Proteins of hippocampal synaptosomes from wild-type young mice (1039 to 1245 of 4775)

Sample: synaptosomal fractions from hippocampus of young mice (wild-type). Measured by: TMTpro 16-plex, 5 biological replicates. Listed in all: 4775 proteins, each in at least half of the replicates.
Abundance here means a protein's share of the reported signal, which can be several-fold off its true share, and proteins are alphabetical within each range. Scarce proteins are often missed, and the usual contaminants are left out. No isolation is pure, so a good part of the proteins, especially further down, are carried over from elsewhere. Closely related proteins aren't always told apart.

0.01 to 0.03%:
ATP-binding cassette sub-family D member 3 (Abcd3): annotated in: peroxisome; Long-chain specific acyl-CoA dehydrogenase, mitochondrial (Acadl): annotated in: mitochondrion; Medium-chain specific acyl-CoA dehydrogenase, mitochondrial (Acadm): annotated in: mitochondrion; Short/branched chain specific acyl-CoA dehydrogenase, mitochondrial (Acadsb): annotated in: mitochondrion; Arf-GAP with coiled-coil, ANK repeat and PH domain-containing protein 2 (Acap2): annotated in: endosome membrane and cell membrane; Acyl-coenzyme A thioesterase 11 (Acot11): annotated in: mitochondrion and cytoplasm; Malonate--CoA ligase ACSF3, mitochondrial (Acsf3): annotated in: mitochondrion; Beta-centractin (Actr1b): annotated in: cytoplasm and cytoskeleton; Alcohol dehydrogenase class-3 (Adh5): annotated in: cytoplasm; Arf-GAP with GTPase, ANK repeat and PH domain-containing protein 3 (Agap3): annotated in: cytoplasm; 1-acyl-sn-glycerol-3-phosphate acyltransferase gamma (Agpat3): annotated in: endoplasmic reticulum and nucleus; Apical junction component 1 homolog (Ajm1): annotated in: apical cell membrane and cell projection; Aldo-keto reductase family 1 member B1 (Akr1b1): annotated in: cytoplasm; AP-1 complex subunit mu-1 (Ap1m1): annotated in: Golgi and cytoplasmic vesicle; Adenomatous polyposis coli protein (Apc): annotated in: cell junction and adherens junction; DCC-interacting protein 13-alpha (Appl1): annotated in: early endosome membrane and nucleus; Coatomer subunit delta (Arcn1): annotated in: cytoplasm and Golgi; ADP-ribosylation factor 5 (Arf5): annotated in: Golgi and cytoplasm; Brefeldin A-inhibited guanine nucleotide-exchange protein 2 (Arfgef2/Arfgef1): annotated in: cytoplasm and membrane; Brefeldin A-inhibited guanine nucleotide-exchange protein 3 (Arfgef3): annotated in: cytoplasmic vesicle and secretory vesicle; Rho GTPase-activating protein 32 (Arhgap32): annotated in: postsynaptic density and cell projection; Rho GTPase-activating protein 35 (Arhgap35): annotated in: cytoplasm and cytoskeleton; Armadillo repeat-containing protein 1 (Armc1): annotated in: cytoplasm and mitochondrion; Arf-GAP with SH3 domain, ANK repeat and PH domain-containing protein 1 (Asap1): annotated in: cytoplasm and membrane; Atlastin-2 (Atl2): annotated in: endoplasmic reticulum; Calcium-binding protein 39 (Cab39): annotated in: cytoplasm; Voltage-dependent N-type calcium channel subunit alpha-1B (Cacna1b): annotated in: membrane; Calbindin (Calb1); Calpain-2 catalytic subunit (Capn2): annotated in: cytoplasm and cell membrane; F-actin-capping protein subunit alpha-1 (Capza1/Capza2): annotated in: cytoplasm and cytoskeleton.
Cyclin-dependent kinase 5 (Cdk5): annotated in: nucleus and cytoplasm; Centrosomal protein of 170 kDa protein B (Cep170b): annotated in: cytoplasm and cytoskeleton; Chitinase domain-containing protein 1 (Chid1): annotated in: secreted and lysosome; Clathrin interactor 1 (Clint1): annotated in: cytoplasm and perinuclear region; Calsyntenin-1 (Clstn1): annotated in: postsynaptic cell membrane and endoplasmic reticulum; Coatomer subunit alpha (Copa): annotated in: cytoplasm and Golgi; Coatomer subunit beta (Copb1): annotated in: cytoplasm and Golgi; Coatomer subunit beta' (Copb2): annotated in: cytoplasm and cytosol; COP9 signalosome complex subunit 2 (Cops2): annotated in: cytoplasm and nucleus; COP9 signalosome complex subunit 4 (Cops4): annotated in: cytoplasm and nucleus; Copine-4 (Cpne4); Carnitine O-acetyltransferase (Crat): annotated in: endoplasmic reticulum and peroxisome; C-terminal-binding protein 1 (Ctbp1): annotated in: cytoplasm and nucleus; C-terminal-binding protein 2 (Ctbp2/Ctbp1): annotated in: nucleus and synapse; Cathepsin B (Ctsb): annotated in: lysosome and melanosome; Cullin-1 (Cul1); Cholesterol 24-hydroxylase (Cyp46a1): annotated in: endoplasmic reticulum and microsome membrane; Disabled homolog 2-interacting protein (Dab2ip): annotated in: cytoplasm and cell membrane; Diacylglycerol kinase beta (Dgkb): annotated in: postsynaptic cell membrane and cell membrane; Dehydrogenase/reductase SDR family member 1 (Dhrs1): annotated in: endoplasmic reticulum; Disco-interacting protein 2 homolog B (Dip2b): annotated in: cell projection and dendrite; Dynamin-2 (Dnm2/Dnm3): annotated in: cytoplasm and cytoskeleton; Aspartyl aminopeptidase (Dnpep): annotated in: cytoplasm; Dipeptidyl peptidase 3 (Dpp3): annotated in: cytoplasm and cytosol; Developmentally-regulated GTP-binding protein 2 (Drg2): annotated in: nucleus and cytoplasm; Cytoplasmic dynein 1 intermediate chain 2 (Dync1i2): annotated in: cytoplasm and cytoskeleton; EH domain-containing protein 1 (Ehd1): annotated in: recycling endosome membrane and early endosome membrane; Eukaryotic translation initiation factor 4 gamma 3 (Eif4g3/Eif4g1); Epoxide hydrolase 1 (Ephx1): annotated in: microsome membrane and endoplasmic reticulum; Epsin-2 (Epn2): annotated in: cytoplasm.
Eukaryotic peptide chain release factor subunit 1 (Etf1): annotated in: cytoplasm; Exocyst complex component 1 (Exoc1): annotated in: midbody and midbody ring; Exocyst complex component 2 (Exoc2): annotated in: midbody and midbody ring; Exocyst complex component 4 (Exoc4): annotated in: midbody and midbody ring; Exocyst complex component 8 (Exoc8): annotated in: cytoplasm and perinuclear region; F-box/LRR-repeat protein 16 (Fbxl16); F-box only protein 2 (Fbxo2): annotated in: cytoplasm and microsome membrane; Mitochondrial fission 1 protein (Fis1): annotated in: mitochondrion and peroxisome; Formin-2 (Fmn2): annotated in: cytoplasm and cytoskeleton; Formin-like protein 1 (Fmnl1): annotated in: cytoplasm and cell membrane; Lysosomal alpha-glucosidase (Gaa): annotated in: lysosome; Stalled ribosome sensor GCN1 (Gcn1): annotated in: cytoplasm; Glycerophosphodiester phosphodiesterase 1 (Gde1): annotated in: cell membrane and cytoplasmic vesicle membrane; Glutathione hydrolase 7 (Ggt7): annotated in: membrane; ARF GTPase-activating protein GIT1 (Git1): annotated in: cytoplasm and presynapse; GMP synthase [glutamine-hydrolyzing] (Gmps): annotated in: cytoplasm and cytosol; Guanine nucleotide-binding protein G(i) subunit alpha-2 (Gnai2): annotated in: cytoplasm and cytoskeleton; Glypican-1 (Gpc1): annotated in: cell membrane and endosome; Metabotropic glutamate receptor 2 (Grm2): annotated in: cell membrane and synapse; Metabotropic glutamate receptor 7 (Grm7): annotated in: cell membrane; Glycogen synthase kinase-3 beta (Gsk3b): annotated in: cytoplasm and nucleus; Glutathione S-transferase A4 (Gsta4): annotated in: cytoplasm; Beta-hexosaminidase subunit beta (Hexb): annotated in: lysosome and cytoplasmic vesicle; Huntingtin-interacting protein 1 (Hip1): annotated in: cytoplasm and nucleus; Hexokinase-2 (Hk2/Hk1): annotated in: mitochondrion and cytoplasm; Hydroxymethylglutaryl-CoA lyase, mitochondrial (Hmgcl): annotated in: mitochondrion and peroxisome; Hypoxanthine-guanine phosphoribosyltransferase (Hprt1): annotated in: cytoplasm; Very-long-chain 3-oxoacyl-CoA reductase (Hsd17b12): annotated in: endoplasmic reticulum; Inactive hydroxysteroid dehydrogenase-like protein 1 (Hsdl1): annotated in: mitochondrion; E3 ubiquitin-protein ligase HUWE1 (Huwe1): annotated in: cytoplasm and nucleus.
Hyccin 2 (Hycc2): annotated in: cytoplasm and cytosol; Insulin-degrading enzyme (Ide): annotated in: cytoplasm and cytosol; Inositol monophosphatase 1 (Impa1): annotated in: cytoplasm; Importin-5 (Ipo5): annotated in: cytoplasm and nucleus; Inositol 1,4,5-trisphosphate-gated calcium channel ITPR2 (Itpr2/Itpr1): annotated in: endoplasmic reticulum and cytoplasmic vesicle; Junction plakoglobin (Jup/Ctnnb1): annotated in: cell junction and adherens junction; Lysine--tRNA ligase (Kars1): annotated in: cytoplasm and cytosol; Potassium voltage-gated channel subfamily A member 1 (Kcna1): annotated in: cell membrane and cell projection; Calcium-activated potassium channel subunit alpha-1 (Kcnma1): annotated in: cell membrane; Uncharacterized protein KIAA0513 (Kiaa0513); Mast/stem cell growth factor receptor Kit (Kit): annotated in: cell membrane and cytoplasm; Kinesin light chain 2 (Klc2): annotated in: cytoplasm and cytoskeleton; Importin subunit alpha-5 (Kpna1/Kpna6): annotated in: cytoplasm and nucleus; Plastin-2 (Lcp1/Pls3): annotated in: cytoplasm and cytoskeleton; Endoplasmic reticulum junction formation protein lunapark (Lnpk): annotated in: endoplasmic reticulum; Myelin-associated glycoprotein (Mag): annotated in: cell membrane and membrane raft; Membrane-associated guanylate kinase, WW and PDZ domain-containing protein 2 (Magi2): annotated in: cytoplasm and late endosome; Microtubule-associated protein 1S (Map1s): annotated in: nucleus and cytoplasm; Mitogen-activated protein kinase 8 (Mapk8/Mapk9): annotated in: cytoplasm and nucleus; Serine/threonine-protein kinase MARK2 (Mark2): annotated in: cell membrane and lateral cell membrane; MAP/microtubule affinity-regulating kinase 3 (Mark3/Mark1/Mark2/…): annotated in: cell membrane and cell projection; Enoyl-[acyl-carrier-protein] reductase, mitochondrial (Mecr): annotated in: mitochondrion; MICOS complex subunit MIC13 (Micos13): annotated in: mitochondrion; Membrane protein MLC1 (Mlc1): annotated in: membrane and cell membrane; Methylmalonyl-CoA mutase, mitochondrial (Mmut): annotated in: mitochondrion and cytoplasm; Myelin-oligodendrocyte glycoprotein (Mog): annotated in: membrane; MAGUK p55 subfamily member 3 (Mpp3): annotated in: apical cell membrane and cell membrane; Phosphatidylinositol-3-phosphate phosphatase MTMR1 (Mtmr1): annotated in: cell membrane and cytoplasm; NCK-interacting protein with SH3 domain (Nckipsd): annotated in: nucleus; Neuronal calcium sensor 1 (Ncs1): annotated in: Golgi and postsynaptic density.
NADH dehydrogenase [ubiquinone] 1 beta subcomplex subunit 11, mitochondrial (Ndufb11): annotated in: mitochondrion; NADH dehydrogenase [ubiquinone] 1 beta subcomplex subunit 8, mitochondrial (Ndufb8): annotated in: mitochondrion; NADH dehydrogenase [ubiquinone] flavoprotein 2, mitochondrial (Ndufv2): annotated in: mitochondrion; E3 ubiquitin-protein ligase NEDD4 (Nedd4/Nedd4l): annotated in: cytoplasm and nucleus; Na(+)/H(+) exchange regulatory cofactor NHE-RF1 (Nherf1): annotated in: cytoplasm and apical cell membrane; Neuroligin-2 (Nlgn2): annotated in: cell membrane and postsynaptic cell membrane; Neuroligin 4-like (Nlgn4l): annotated in: cell membrane and postsynaptic cell membrane; Nuclear migration protein nudC (Nudc): annotated in: cytoplasm and cytoskeleton; Bifunctional phosphoribosylaminoimidazole carboxylase/phosphoribosylaminoimidazole succinocarboxamide synthetase (Paics); Serine/threonine-protein kinase PAK 2 (Pak2/Pak3): annotated in: cytoplasm and nucleus; Phosphatase and actin regulator 1 (Phactr1): annotated in: cytoplasm and synapse; Membrane-associated phosphatidylinositol transfer protein 1 (Pitpnm1): annotated in: cytoplasm and Golgi; Membrane-associated phosphatidylinositol transfer protein 2 (Pitpnm2): annotated in: endomembrane system and cytoplasm; 1-phosphatidylinositol 4,5-bisphosphate phosphodiesterase eta-2 (Plch2): annotated in: cytoplasm and cell membrane; Pyridoxal phosphate homeostasis protein (Plpbp); Mitochondrial-processing peptidase subunit beta (Pmpcb/Uqcrc1): annotated in: mitochondrion; Polyribonucleotide nucleotidyltransferase 1, mitochondrial (Pnpt1): annotated in: cytoplasm and mitochondrion; Protein phosphatase 1A (Ppm1a): annotated in: nucleus and cytoplasm; Protein phosphatase methylesterase 1 (Ppme1); Serine/threonine-protein phosphatase 2B catalytic subunit gamma isoform (Ppp3cc/Ppp3ca/Ppp3cb): annotated in: mitochondrion; cAMP-dependent protein kinase type I-beta regulatory subunit (Prkar1b): annotated in: cell membrane; Glucosidase 2 subunit beta (Prkcsh): annotated in: endoplasmic reticulum; Ribose-phosphate pyrophosphokinase 2 (Prps2); PH and SEC7 domain-containing protein 1 (Psd): annotated in: cell membrane and cell projection; Proteasome subunit alpha type-2 (Psma2): annotated in: cytoplasm and nucleus; Proteasome subunit beta type-1 (Psmb1): annotated in: cytoplasm and nucleus; 26S proteasome regulatory subunit 8 (Psmc5): annotated in: cytoplasm and nucleus; 26S proteasome regulatory subunit 10B (Psmc6): annotated in: cytoplasm and nucleus; 26S proteasome non-ATPase regulatory subunit 11 (Psmd11); Serine/threonine-protein phosphatase 2A activator (Ptpa): annotated in: cytoplasm and nucleus.
Ras-related protein Rab-12 (Rab12): annotated in: recycling endosome membrane and lysosome; Ras-related protein Rab-3B (Rab3b): annotated in: cell membrane and Golgi; Ras-related protein Rab-6A (Rab6a): annotated in: Golgi and cytoplasmic vesicle; GTP-binding nuclear protein Ran (Ran): annotated in: nucleus and cytoplasm; Ras-related protein Rap-2a (Rap2a): annotated in: midbody and cell projection; Arginine--tRNA ligase, cytoplasmic (Rars1): annotated in: cytoplasm and cytosol; Receptor expression-enhancing protein 2 (Reep2): annotated in: membrane; RIMS-binding protein 2 (Rimbp2): annotated in: cell membrane and synapse; Roundabout homolog 1 (Robo1): annotated in: cell membrane and cell projection; Large ribosomal subunit protein eL20 (Rpl18a): annotated in: cytoplasm; Large ribosomal subunit protein uL14 (Rpl23): annotated in: cytoplasm; Large ribosomal subunit protein eL33 (Rpl35a): annotated in: cytoplasm; Small ribosomal subunit protein eS7 (Rps7): annotated in: cytoplasm and cytoskeleton; Small ribosomal subunit protein eS8 (Rps8): annotated in: cytoplasm and membrane; RNA-splicing ligase RtcB homolog (Rtcb): annotated in: nucleus and cytoplasm; Sec1 family domain-containing protein 1 (Scfd1): annotated in: cytoplasm and endoplasmic reticulum; Vesicle-trafficking protein SEC22b (Sec22b): annotated in: endoplasmic reticulum and Golgi; Protein shisa-6 (Shisa6): annotated in: postsynaptic density membrane; Serine hydroxymethyltransferase, mitochondrial (Shmt2): annotated in: mitochondrion and cytoplasm; Solute carrier family 12 member 2 (Slc12a2): annotated in: basolateral cell membrane; Vesicular glutamate transporter 2 (Slc17a6): annotated in: cytoplasmic vesicle and secretory vesicle; Mitochondrial adenyl nucleotide antiporter SLC25A23 (Slc25a23): annotated in: mitochondrion; Proton-coupled zinc antiporter SLC30A1 (Slc30a1): annotated in: cell membrane and basolateral cell membrane; Electroneutral sodium bicarbonate exchanger 1 (Slc4a8/Slc4a10): annotated in: cell membrane and apical cell membrane; Sphingomyelin phosphodiesterase 3 (Smpd3): annotated in: Golgi and cell membrane; Sorting nexin-2 (Snx2/Snx1): annotated in: early endosome membrane and cell projection; Sorting nexin-6 (Snx6): annotated in: early endosome membrane and cytoplasmic vesicle; Sortilin-related receptor (Sorl1): annotated in: Golgi and endosome membrane; Sepiapterin reductase (Spr): annotated in: cytoplasm; Proto-oncogene tyrosine-protein kinase Src (Src): annotated in: cell membrane and mitochondrion.
Stomatin-like protein 2, mitochondrial (Stoml2): annotated in: cell membrane and mitochondrion; Synapsin-3 (Syn3): annotated in: cytoplasmic vesicle and secretory vesicle; Protein TANC2 (Tanc2): annotated in: cell projection and dendritic spine; Tudor and KH domain-containing protein (Tdrkh): annotated in: cytoplasm and mitochondrion; Threonine synthase-like 1 (Thnsl1); Mitochondrial import inner membrane translocase subunit TIM50 (Timm50): annotated in: mitochondrion; Tight junction protein 2 (Tjp2): annotated in: cell junction and adherens junction; Transmembrane emp24 domain-containing protein 10 (Tmed10): annotated in: endoplasmic reticulum and Golgi; Transmembrane emp24 domain-containing protein 2 (Tmed2): annotated in: cytoplasmic vesicle membrane and cytoplasmic vesicle; Transmembrane protein 65 (Tmem65): annotated in: cell membrane and mitochondrion; Thioredoxin-related transmembrane protein 2 (Tmx2): annotated in: endoplasmic reticulum and mitochondrion; Protein disulfide-isomerase TMX3 (Tmx3): annotated in: endoplasmic reticulum; Mitochondrial import receptor subunit TOM22 homolog (Tomm22): annotated in: mitochondrion; Tripartite motif-containing protein 2 (Trim2): annotated in: cytoplasm; Tumor susceptibility gene 101 protein (Tsg101): annotated in: cytoplasm and early endosome membrane; General vesicular transport factor p115 (Uso1): annotated in: cytoplasm and cytosol; Ubiquitin carboxyl-terminal hydrolase 7 (Usp7): annotated in: nucleus and cytoplasm; Valine--tRNA ligase (Vars1); Synaptic vesicle membrane protein VAT-1 homolog (Vat1): annotated in: cytoplasm and mitochondrion; Intermembrane lipid transfer protein VPS13A (Vps13a): annotated in: mitochondrion and endoplasmic reticulum; WD repeat and FYVE domain-containing protein 3 (Wdfy3): annotated in: nucleus and cytoplasm; WD repeat-containing protein 37 (Wdr37): annotated in: cytoplasm and nucleus; WD repeat-containing protein 48 (Wdr48): annotated in: nucleus and cytoplasm; WAS/WASL-interacting protein family member 3 (Wipf3): annotated in: cytoplasm; Serine/threonine-protein kinase WNK2 (Wnk2): annotated in: cytoplasm and cell membrane; Synaptobrevin homolog YKT6 (Ykt6): annotated in: cytoplasm and cytosol; Zinc finger ZZ-type and EF-hand domain-containing protein 1 (Zzef1).